Chromodomain and Helicase Domain protein (chd-7) in Caenorhabditis elegans

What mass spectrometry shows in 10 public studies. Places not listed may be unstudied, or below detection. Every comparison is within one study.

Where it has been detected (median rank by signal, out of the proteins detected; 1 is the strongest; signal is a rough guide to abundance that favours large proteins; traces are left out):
whole organism  #970 of 2600 (2 studies, 330 to 1600)
embryo  #990 of 1900 (1 study)
young adult  #2100 of 5200 (2 studies, 1800 to 2500)
dauer larva  #1800 of 3100 (1 study)
whole animal  #2600 of 5500 (2 studies, 1900 to 3300)

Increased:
adult day 12 vs adult day 2, both control RNAi, in whole adult Caenorhabditis elegans worms fed E. coli HT115: 1.9× (n=5)

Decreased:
day 5 vs day 1 of adulthood, wild type, in whole adult C. elegans worms: 4.1× (n=4)
tif-1A RNAi vs control RNAi at adult day 12, in whole adult Caenorhabditis elegans worms fed E. coli HT115: 1.5× (n=5)

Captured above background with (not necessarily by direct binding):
DAF-16::TurboID pull-down vs control line pull-down, wild-type background, in streptavidin pull-downs of biotinylated proteins from whole Caenorhabditis elegans animals: quantified only in DAF-16 wild type (n=3)
DAF-16::TurboID pull-down in daf-2(e1370) vs control line pull-down, in streptavidin pull-downs of biotinylated proteins from whole Caenorhabditis elegans animals: quantified only in DAF-16 daf-2 (n=3)